5'-3' exoribonuclease 1 (xrn1), Danio rerio [F1Q4U5]

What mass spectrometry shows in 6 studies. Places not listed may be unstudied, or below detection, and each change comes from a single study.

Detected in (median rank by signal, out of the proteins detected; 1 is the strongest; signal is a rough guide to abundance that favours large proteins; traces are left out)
- PAC2 cells	#2100 of 6400 (1 study)
- larval trunk	#2700 of 5700 (1 study)
- liver	#2600 of 5200 (1 study)
- embryo	#2300 of 3800 (1 study)
- sperm	#2700 of 4700 (1 study)
- atrium	#2900 of 5300 (1 study)
- ventricle	#3100 of 5000 (1 study)